**CNPY4 – Protein canopy homolog 4 in Bos taurus [Q3SWX1]**

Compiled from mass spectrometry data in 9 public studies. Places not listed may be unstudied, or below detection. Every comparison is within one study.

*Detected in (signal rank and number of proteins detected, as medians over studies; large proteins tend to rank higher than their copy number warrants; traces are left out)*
* testis — no. 270 of 4400 (1 study)
* cumulus cells — no. 580 of 2100 (1 study)
* rumen wall — no. 320 of 560 (1 study)
* corpus luteum — no. 840 of 1700 (1 study)
* arcuate nucleus — no. 1800 of 4300 (1 study)
* embryo — no. 1200 of 1700 (1 study)
* anterior pituitary — no. 1900 of 3800 (1 study)
* granulosa cells — no. 2200 of 4100 (1 study)
* kidney — no. 2600 of 5200 (1 study)

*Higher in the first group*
* estrous cycle day 8-12 vs day 5-7 [corpus luteum of German Fleckvieh dairy cows]: 1.7x (n=8)